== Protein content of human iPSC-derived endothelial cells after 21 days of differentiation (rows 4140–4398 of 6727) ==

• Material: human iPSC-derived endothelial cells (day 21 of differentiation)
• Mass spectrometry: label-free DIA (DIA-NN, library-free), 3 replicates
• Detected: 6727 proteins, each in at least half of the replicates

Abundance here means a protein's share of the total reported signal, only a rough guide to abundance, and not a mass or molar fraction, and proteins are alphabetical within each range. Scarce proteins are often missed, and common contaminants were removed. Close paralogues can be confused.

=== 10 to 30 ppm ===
• ABHD11, sn-1-specific diacylglycerol lipase ABHD11 [Q8NFV4]
• ABHD13, Protein ABHD13 [Q7L211]
• ABT1, Activator of basal transcription 1 [Q9ULW3]
• ACADSB, Short/branched chain specific acyl-CoA dehydrogenase, mitochondrial [P45954]
• ACBD5, Acyl-CoA-binding domain-containing protein 5 [Q5T8D3]
• ACSL1, Long-chain-fatty-acid--CoA ligase 1 [P33121]
• ACY1, Aminoacylase-1 [Q03154]
• ADGB, Androglobin [Q8N7X0]
• AGAP3, Arf-GAP with GTPase, ANK repeat and PH domain-containing protein 3 [Q96P47]
• AKAP9, A-kinase anchor protein 9 [Q99996]
• AKR1E2, 1,5-anhydro-D-fructose reductase [Q96JD6]
• AKT2, RAC-beta serine/threonine-protein kinase [P31751]
• ANGPTL2, Angiopoietin-related protein 2 [Q9UKU9]
• ANKZF1, tRNA endonuclease ANKZF1 [Q9H8Y5]
• ARID1B, AT-rich interactive domain-containing protein 1B [Q8NFD5]
• ARID3A, AT-rich interactive domain-containing protein 3A [Q99856]
• AXL, Tyrosine-protein kinase receptor UFO [P30530]
• B4GAT1, Beta-1,4-glucuronyltransferase 1 [O43505]
• BACH1, Transcription regulator protein BACH1 [O14867]
• BASP1, Brain acid soluble protein 1 [P80723]
• BCKDK, Branched-chain alpha-ketoacid dehydrogenase kinase [O14874]
• BCR, Breakpoint cluster region protein [P11274]
• BLOC1S6, Biogenesis of lysosome-related organelles complex 1 subunit 6 [Q9UL45]
• BOD1L1, Biorientation of chromosomes in cell division protein 1-like 1 [Q8NFC6]
• BRAT1, Integrator complex assembly factor BRAT1 [Q6PJG6]
• BRD9, Bromodomain-containing protein 9 [Q9H8M2]
• BUD23, 18S rRNA (guanine-N(7))-methyltransferase [O43709]
• C5orf22, UPF0489 protein C5orf22 [Q49AR2]
• CAMSAP2, Calmodulin-regulated spectrin-associated protein 2 [Q08AD1]
• CARMIL1, F-actin-uncapping protein LRRC16A [Q5VZK9]
• CASKIN2, Caskin-2 [Q8WXE0]
• CCDC6, Coiled-coil domain-containing protein 6 [Q16204]
• CDK16, Cyclin-dependent kinase 16 [Q00536]
• CELF2, CUGBP Elav-like family member 2 [O95319]
• CHD1, Chromodomain-helicase-DNA-binding protein 1 [O14646]
• CHD7, Chromodomain-helicase-DNA-binding protein 7 [Q9P2D1]
• CHMP3, Charged multivesicular body protein 3 [Q9Y3E7]
• CHP1, Calcineurin B homologous protein 1 [Q99653]
• CIC, Protein capicua homolog [Q96RK0]
• CISD1, CDGSH iron-sulfur domain-containing protein 1 [Q9NZ45]
• CLCC1, Chloride channel CLIC-like protein 1 [Q96S66]
• CNOT10, CCR4-NOT transcription complex subunit 10 [Q9H9A5]
• CNOT7, CCR4-NOT transcription complex subunit 7 [Q9UIV1]
• CNPY3, Protein canopy homolog 3 [Q9BT09]
• COBLL1, Cordon-bleu protein-like 1 [Q53SF7]
• COX15, Heme A synthase COX15 [Q7KZN9]
• COX6B1, Cytochrome c oxidase subunit 6B1 [P14854]
• CSNK1G1, Casein kinase I isoform gamma-1 [Q9HCP0]
• CST3, Cystatin-C [P01034]
• CTIF, CBP80/20-dependent translation initiation factor [O43310]
• CUL7, Cullin-7 [Q14999]
• CUTC, Copper homeostasis protein cutC homolog [Q9NTM9]
• CYRIA, CYFIP-related Rac1 interactor A [Q9H0Q0]
• DAGLB, Diacylglycerol lipase-beta [Q8NCG7]
• DCHS1, Protocadherin-16 [Q96JQ0]
• DCTN5, Dynactin subunit 5 [Q9BTE1]
• DDHD2, Triacylglycerol hydrolase DDHD2 [O94830]
• DENND4C, DENN domain-containing protein 4C [Q5VZ89]
• DGLUCY, D-glutamate cyclase, mitochondrial [Q7Z3D6]
• DLG4/DLG1/DLG2, Disks large homolog 4 [P78352]
• DNM1, Dynamin-1 [Q05193]
• DNTTIP1, Deoxynucleotidyltransferase terminal-interacting protein 1 [Q9H147]
• DOCK5, Dedicator of cytokinesis protein 5 [Q9H7D0]
• DPH5, Diphthine methyl ester synthase [Q9H2P9]
• DYRK1A, Dual specificity tyrosine-phosphorylation-regulated kinase 1A [Q13627]
• EDEM1, ER degradation-enhancing alpha-mannosidase-like protein 1 [Q92611]
• EEFSEC, Selenocysteine-specific elongation factor [P57772]
• EHMT1, Histone-lysine N-methyltransferase EHMT1 [Q9H9B1]
• ELAPOR2, Endosome/lysosome-associated apoptosis and autophagy regulator family member 2 [A8MWY0]
• EMSY, BRCA2-interacting transcriptional repressor EMSY [Q7Z589]
• EPB41L5, Band 4.1-like protein 5 [Q9HCM4]
• EPHB2, Ephrin type-B receptor 2 [P29323]
• EXOSC1, Exosome complex component CSL4 [Q9Y3B2]
• FAM118B, Protein FAM118B [Q9BPY3]
• FASTKD5, FAST kinase domain-containing protein 5, mitochondrial [Q7L8L6]
• FIBP, Acidic fibroblast growth factor intracellular-binding protein [O43427]
• FOXH1, Forkhead box protein H1 [O75593]
• FRA10AC1, Protein FRA10AC1 [Q70Z53]
• GALK2, N-acetylgalactosamine kinase [Q01415]
• GATB, Glutamyl-tRNA(Gln) amidotransferase subunit B, mitochondrial [O75879]
• GBP1, Guanylate-binding protein 1 [P32455]
• GCC1, GRIP and coiled-coil domain-containing protein 1 [Q96CN9]
• GDPD1, Lysophospholipase D GDPD1 [Q8N9F7]
• GGA1, ADP-ribosylation factor-binding protein GGA1 [Q9UJY5]
• GMFB, Glia maturation factor beta [P60983]
• GMIP, GEM-interacting protein [Q9P107]
• GNB4, Guanine nucleotide-binding protein subunit beta-4 [Q9HAV0]
• GPR107, Protein GPR107 [Q5VW38]
• GRAMD1A, Protein Aster-A [Q96CP6]
• GRAMD2B, GRAM domain-containing protein 2B [Q96HH9]
• GRIPAP1, GRIP1-associated protein 1 [Q4V328]
• GTF3C2, General transcription factor 3C polypeptide 2 [Q8WUA4]
• GTF3C3, General transcription factor 3C polypeptide 3 [Q9Y5Q9]
• HAX1, HCLS1-associated protein X-1 [O00165]
• HDGFL2, Hepatoma-derived growth factor-related protein 2 [Q7Z4V5]
• HELLS, Lymphoid-specific helicase [Q9NRZ9]
• HELZ, Probable helicase with zinc finger domain [P42694]
• HGSNAT, Heparan-alpha-glucosaminide N-acetyltransferase [Q68CP4]
• HINT3, Adenosine 5'-monophosphoramidase HINT3 [Q9NQE9]
• HLA-B, HLA class I histocompatibility antigen, B alpha chain [P01889]
• HMG20A, High mobility group protein 20A [Q9NP66]
• HPS5, BLOC-2 complex member HPS5 [Q9UPZ3]
• IFITM2, Interferon-induced transmembrane protein 2 [Q01629]
• INTS14, Integrator complex subunit 14 [Q96SY0]
• IRF3, Interferon regulatory factor 3 [Q14653]
• ITGB2, Integrin beta-2 [P05107]
• KAT7, Histone acetyltransferase KAT7 [O95251]
• KCMF1, E3 ubiquitin-protein ligase KCMF1 [Q9P0J7]
• KDM2A, Lysine-specific demethylase 2A [Q9Y2K7]
• KDR, Vascular endothelial growth factor receptor 2 [P35968]
• KIAA0319L, Dyslexia-associated protein KIAA0319-like protein [Q8IZA0]
• KIDINS220, Kinase D-interacting substrate of 220 kDa [Q9ULH0]
• KIF3B, Kinesin-like protein KIF3B [O15066]
• KIF4A, Chromosome-associated kinesin KIF4A [O95239]
• KLHL18, Kelch-like protein 18 [O94889]
• KLHL42, Kelch-like protein 42 [Q9P2K6]
• LACTB2, Endoribonuclease LACTB2 [Q53H82]
• LDB1, LIM domain-binding protein 1 [Q86U70]
• LGALS3, Galectin-3 [P17931]
• LRP10, Low-density lipoprotein receptor-related protein 10 [Q7Z4F1]
• LRRC41, Leucine-rich repeat-containing protein 41 [Q15345]
• LZTS1, Leucine zipper putative tumor suppressor 1 [Q9Y250]
• MAP2K6, Dual specificity mitogen-activated protein kinase kinase 6 [P52564]
• MAP3K11, Mitogen-activated protein kinase kinase kinase 11 [Q16584]
• MAPK8, Mitogen-activated protein kinase 8 [P45983]
• METTL5, rRNA N(6)-adenosine-methyltransferase METTL5 [Q9NRN9]
• MGLL, Monoglyceride lipase [Q99685]
• MIER1, Mesoderm induction early response protein 1 [Q8N108]
• MOCS2, Molybdopterin synthase catalytic subunit [O96007]
• MORC2, ATPase MORC2 [Q9Y6X9]
• MROH1, Maestro heat-like repeat-containing protein family member 1 [Q8NDA8]
• MRPL49, Large ribosomal subunit protein mL49 [Q13405]
• MRPL52, Large ribosomal subunit protein mL52 [Q86TS9]
• MT-ND4, NADH-ubiquinone oxidoreductase chain 4 [P03905]
• MTCL1, Microtubule cross-linking factor 1 [Q9Y4B5]
• MTFP1, Mitochondrial fission process protein 1 [Q9UDX5]
• MTIF2, Translation initiation factor IF-2, mitochondrial [P46199]
• MTMR14, Phosphatidylinositol-3,5-bisphosphate 3-phosphatase MTMR14 [Q8NCE2]
• MTX3, Metaxin-3 [Q5HYI7]
• MYCBP2, E3 ubiquitin-protein ligase MYCBP2 [O75592]
• NAA40, N-alpha-acetyltransferase 40 [Q86UY6]
• NAF1, H/ACA ribonucleoprotein complex non-core subunit NAF1 [Q96HR8]
• NARS2, Asparaginyl-tRNA synthetase [Q96I59]
• NBN, Nibrin [O60934]
• NCKIPSD, NCK-interacting protein with SH3 domain [Q9NZQ3]
• NCOR1, Nuclear receptor corepressor 1 [O75376]
• NDC1, Nucleoporin NDC1 [Q9BTX1]
• NDST1, Bifunctional heparan sulfate N-deacetylase/N-sulfotransferase 1 [P52848]
• NDUFAF1, Complex I intermediate-associated protein 30, mitochondrial [Q9Y375]
• NEDD4L, E3 ubiquitin-protein ligase NEDD4-like [Q96PU5]
• NHERF1, Na(+)/H(+) exchange regulatory cofactor NHE-RF1 [O14745]
• NLRX1, NLR family member X1 [Q86UT6]
• NOP53, Ribosome biogenesis protein NOP53 [Q9NZM5]
• NQO1, NAD(P)H dehydrogenase [quinone] 1 [P15559]
• NR5A2, Nuclear receptor subfamily 5 group A member 2 [O00482]
• NT5DC1, 5'-nucleotidase domain-containing protein 1 [Q5TFE4]
• NUBPL, Iron-sulfur cluster transfer protein NUBPL [Q8TB37]
• NUDT9, ADP-ribose pyrophosphatase, mitochondrial [Q9BW91]
• OSBPL2, Oxysterol-binding protein-related protein 2 [Q9H1P3]
• OSBPL6, Oxysterol-binding protein-related protein 6 [Q9BZF3]
• PBLD, Phenazine biosynthesis-like domain-containing protein [P30039]
• PBRM1, Protein polybromo-1 [Q86U86]
• PCDHB2, Protocadherin beta-2 [Q9Y5E7]
• PEX3, Peroxisomal biogenesis factor 3 [P56589]
• PHC2, Polyhomeotic-like protein 2 [Q8IXK0]
• PHF14, PHD finger protein 14 [O94880]
• POF1B, Protein POF1B [Q8WVV4]
• POLRMT, DNA-directed RNA polymerase, mitochondrial [O00411]
• PPFIA1, Liprin-alpha-1 [Q13136]
• PPP2R2D, Serine/threonine-protein phosphatase 2A 55 kDa regulatory subunit B delta isoform [Q66LE6]
• PTPRF, Receptor-type tyrosine-protein phosphatase F [P10586]
• PYCR3, Pyrroline-5-carboxylate reductase 3 [Q53H96]
• PYGO2, Pygopus homolog 2 [Q9BRQ0]
• Q8N1Y9, Putative uncharacterized protein FLJ37218
• QRSL1, Glutamyl-tRNA(Gln) amidotransferase subunit A, mitochondrial [Q9H0R6]
• RAB27A, Ras-related protein Rab-27A [P51159]
• RABL2A/RABL2B, Rab-like protein 2A [Q9UBK7]
• RAD17, Cell cycle checkpoint protein RAD17 [O75943]
• RALGAPB, Ral GTPase-activating protein subunit beta [Q86X10]
• RANBP9, Ran-binding protein 9 [Q96S59]
• RBM19, Probable RNA-binding protein 19 [Q9Y4C8]
• RBPMS, RNA-binding protein with multiple splicing [Q93062]
• RCN3, Reticulocalbin-3 [Q96D15]
• RCOR1, REST corepressor 1 [Q9UKL0]
• REEP3, Receptor expression-enhancing protein 3 [Q6NUK4]
• RFT1, Man(5)GlcNAc(2)-PP-dolichol translocation protein RFT1 [Q96AA3]
• RGS19, Regulator of G-protein signaling 19 [P49795]
• RIGI, Antiviral innate immune response receptor RIG-I [O95786]
• RIMS4, Regulating synaptic membrane exocytosis protein 4 [Q9H426]
• RIOK2, Serine/threonine-protein kinase RIO2 [Q9BVS4]
• RIOX2, Ribosomal oxygenase 2 [Q8IUF8]
• RNF2, E3 ubiquitin-protein ligase RING2 [Q99496]
• ROCK1, Rho-associated protein kinase 1 [Q13464]
• RPS6KB2, Ribosomal protein S6 kinase beta-2 [Q9UBS0]
• RTF1, RNA polymerase-associated protein RTF1 homolog [Q92541]
• RWDD4, RWD domain-containing protein 4 [Q6NW29]
• SAAL1, Protein SAAL1 [Q96ER3]
• SASS6, Spindle assembly abnormal protein 6 homolog [Q6UVJ0]
• SCRN3, Secernin-3 [Q0VDG4]
• SDR39U1, Epimerase family protein SDR39U1 [Q9NRG7]
• SERPINB7, Serpin B7 [O75635]
• SH3BGRL2, SH3 domain-binding glutamic acid-rich-like protein 2 [Q9UJC5]
• SHPK, Sedoheptulokinase [Q9UHJ6]
• SIN3A, Paired amphipathic helix protein Sin3a [Q96ST3]
• SIRT3, NAD-dependent protein deacetylase sirtuin-3, mitochondrial [Q9NTG7]
• SLC20A2, Sodium-dependent phosphate transporter 2 [Q08357]
• SLC25A36/SLC25A33, Solute carrier family 25 member 36 [Q96CQ1]
• SLC25A40, Mitochondrial glutathione transporter SLC25A40 [Q8TBP6]
• SLC66A3, Solute carrier family 66 member 3 [Q8N755]
• SLC67A1, Solute carrier family 67 member A1 [Q96BI1]
• SMAD4, Mothers against decapentaplegic homolog 4 [Q13485]
• SPAST, Spastin [Q9UBP0]
• SRPK2, SRSF protein kinase 2 [P78362]
• ST6GALNAC3, Alpha-N-acetylgalactosaminide alpha-2,6-sialyltransferase 3 [Q8NDV1]
• STK11IP, Serine/threonine-protein kinase 11-interacting protein [Q8N1F8]
• SUOX, Sulfite oxidase, mitochondrial [P51687]
• SYT6, Synaptotagmin-6 [Q5T7P8]
• TANC2, Protein TANC2 [Q9HCD6]
• TAOK3, Serine/threonine-protein kinase TAO3 [Q9H2K8]
• TAP2, Antigen peptide transporter 2 [Q03519]
• TASOR, Protein TASOR [Q9UK61]
• TBC1D10A, TBC1 domain family member 10A [Q9BXI6]
• TBC1D10B, TBC1 domain family member 10B [Q4KMP7]
• TBC1D22A, TBC1 domain family member 22A [Q8WUA7]
• TCF25, Ribosome quality control complex subunit TCF25 [Q9BQ70]
• TELO2, Telomere length regulation protein TEL2 homolog [Q9Y4R8]
• TENT4B, Terminal nucleotidyltransferase 4B [Q8NDF8]
• TERF2, Telomeric repeat-binding factor 2 [Q15554]
• THBS3, Thrombospondin-3 [P49746]
• THUMPD3, tRNA (guanine(6)-N(2))-methyltransferase THUMP3 [Q9BV44]
• TLE1/TLE3/TLE4, Transducin-like enhancer protein 1 [Q04724]
• TM6SF1, Transmembrane 6 superfamily member 1 [Q9BZW5]
• TMEM128, Transmembrane protein 128 [Q5BJH2]
• TMEM160, Transmembrane protein 160 [Q9NX00]
• TRABD, TraB domain-containing protein [Q9H4I3]
• TRAPPC11, Trafficking protein particle complex subunit 11 [Q7Z392]
• TRAPPC13, Trafficking protein particle complex subunit 13 [A5PLN9]
• TRIM26, Tripartite motif-containing protein 26 [Q12899]
• TRIM32, E3 ubiquitin-protein ligase TRIM32 [Q13049]
• TRIP4, Activating signal cointegrator 1 [Q15650]
• TSPAN14, Tetraspanin-14 [Q8NG11]
• TTC1, Tetratricopeptide repeat protein 1 [Q99614]
• TUBB8, Tubulin beta-8 chain [Q3ZCM7]
• TWSG1, Twisted gastrulation protein homolog 1 [Q9GZX9]
• UBR2, E3 ubiquitin-protein ligase UBR2 [Q8IWV8]
• UGT3A2, UDP-glucuronosyltransferase 3A2 [Q3SY77]
• UHRF1, E3 ubiquitin-protein ligase UHRF1 [Q96T88]
• USP11, Ubiquitin carboxyl-terminal hydrolase 11 [P51784]
• USP19, Ubiquitin carboxyl-terminal hydrolase 19 [O94966]
• VAV2, Guanine nucleotide exchange factor VAV2 [P52735]
• WASH3P/WASH2P, Putative WAS protein family homolog 3 [C4AMC7]
• WDR4, tRNA (guanine-N(7)-)-methyltransferase non-catalytic subunit WDR4 [P57081]
• WWC3, Protein WWC3 [Q9ULE0]
• XPO4, Exportin-4 [Q9C0E2]
• ZC3HAV1L, Zinc finger CCCH-type antiviral protein 1-like [Q96H79]
• ZFYVE16, Zinc finger FYVE domain-containing protein 16 [Q7Z3T8]
• ZNF148, Zinc finger protein 148 [Q9UQR1]
• ZNF830, Zinc finger protein 830 [Q96NB3]
• ZZEF1, Zinc finger ZZ-type and EF-hand domain-containing protein 1 [O43149]